mta1, Metastasis-associated 1, Danio rerio

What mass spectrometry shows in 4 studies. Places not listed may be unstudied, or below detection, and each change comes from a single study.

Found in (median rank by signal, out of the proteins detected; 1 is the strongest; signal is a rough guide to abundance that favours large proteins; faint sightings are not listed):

- PAC2 cells | rank 840 of 6400 (1 study)
- embryo | rank 3600 of 7700 (1 study)
- larva | rank 4000 of 6000 (1 study)
- larval trunk | rank 4700 of 6800 (1 study)